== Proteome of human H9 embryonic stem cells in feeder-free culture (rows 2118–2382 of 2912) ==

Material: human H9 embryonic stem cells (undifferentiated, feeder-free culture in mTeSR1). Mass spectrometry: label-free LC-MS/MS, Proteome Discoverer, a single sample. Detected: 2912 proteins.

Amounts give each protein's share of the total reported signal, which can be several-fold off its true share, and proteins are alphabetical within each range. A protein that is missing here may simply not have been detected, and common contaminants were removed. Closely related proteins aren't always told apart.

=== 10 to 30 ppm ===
* ABCB7
* ALCAM
* ANK3
* ARHGEF2
* ATP6V1D
* BRD1
* CAMK2D
* CCDC59
* CTSZ
* DLGAP5
* EIF2S2
* FNBP1L
* GTF2F1
* KIF1B
* MRPL55
* MTPN
* NEMF
* P3H2
* PAXX
* PEPD
* PLCG1
* SFRP1
* SS18
* TMUB1
* VPS26A
* WASHC2A
* YIF1B
* ZNF512

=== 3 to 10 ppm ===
* AATF
* ACTN3
* ADPGK
* ADRM1
* AIP
* AK1
* AKAP17A
* ALDH16A1
* ANKLE2
* APPL1
* ARF4
* ARFIP1
* ARID3A
* ARSA
* ARSB
* ASMTL
* ATP11C
* ATP1A3
* ATP1B1
* ATP6AP2
* ATXN10
* B3GAT3
* BAIAP2L1
* BCAM
* BCCIP
* C12orf57
* CAMK2G
* CAPG
* CASK
* CASP3
* CELF2
* CEP170
* CHMP1A
* CHMP1B
* CNOT2
* CNPY4
* COL4A1
* COL4A2
* COL6A2
* COPS5
* COQ5
* CORO1A
* COTL1
* CPNE3
* CSNK1E
* CTSL
* CUL3
* CWC22
* DAG1
* DCAF7
* DDAH1
* DDI2
* DFFA
* DHODH
* DHTKD1
* DIS3
* DNAJB6
* DNPEP
* DPM1
* DSTN
* DTYMK
* DYNC1LI2
* EHMT2
* ELMOD2
* ENSA
* EP400
* EPPK1
* ERC1
* ERGIC1
* FAHD1
* FERMT2
* GALNS
* GIT1
* GMDS
* GMFB
* GNAQ
* GNL1
* GPX4
* GRB2
* GTF3C1
* GTF3C2
* GTPBP1
* GYS1
* HAGH
* HARS2
* HBS1L
* HPDL
* HSDL2
* HSPA13
* HTRA2
* IGSF3
* IMP4
* IMPA1
* IRF2BPL
* ISOC1
* IWS1
* KDM3B
* KPNA3
* KPNA6
* KRAS
* LAMTOR3
* LCK
* LIN28B
* LLGL2
* LSM1
* MAK16
* MAP1S
* MAP7D1
* MCRIP1
* MCU
* MPP2
* MRPL46
* MRPL52
* MTFP1
* MYL9
* MYO6
* NAE1
* NCKAP1
* NDUFA12
* NDUFAF3
* NDUFB4
* NEU1
* NFXL1
* NIPSNAP3A
* NIT1
* NKRF
* NOC4L
* NRF1
* NSUN5
* NUCKS1
* NUDCD2
* NUP188
* NVL
* PALLD
* PAPSS1
* PDE4DIP
* PDXK
* PGM1
* PHF23
* PIGT
* PIK3C2A
* PIP4K2A
* PLAA
* PLPBP
* POGLUT2
* POLRMT
* PON2
* PPP1R14B
* PPP1R7
* PPP2R5E
* PPP5C
* PRKAR2B
* PRKCI
* PROM1
* PRPS2
* PRR36
* PSMB7
* PTPN23
* PUS7
* PWWP2A
* QTRT1
* RAB21
* RAB3GAP2
* RAB8B
* RBBP6
* RBM7
* RFC1
* RFC5
* ROCK1
* ROR1
* RPIA
* SCAF1
* SCAF11
* SCPEP1
* SCRN1
* SEC23B
* SEL1L
* SH3BGRL
* SH3BGRL3
* SH3GLB2
* SH3PXD2B
* SHPK
* SKIC8
* SLC12A2
* SMS
* SNX6
* SORD
* SPATS2L
* SPEN
* SREK1
* SRPK2
* SST
* STAG2
* STAM
* STK4
* STRN
* STX8
* TACC3
* TBC1D15
* TBCD
* TBCE
* TEAD1
* TFB2M
* THUMPD3
* TM9SF3
* TMA16
* TMCO1
* TMTC3
* TOMM34
* TPD52
* TRIM33
* TRMT1
* TRRAP
* TTC9C
* TUBB4A
* TWF2
* TXNDC9
* UBE2L3
* UBQLN2
* UCHL3
* UMPS
* UQCRH
* USP11
* VAT1L
* VBP1
* VGF
* VPS45
* WASF2
* WASL
* WDR3
* WIZ
* YBX2
* YY1
* ZC3H15
* ZNF22
* ZNF48
* ZRANB2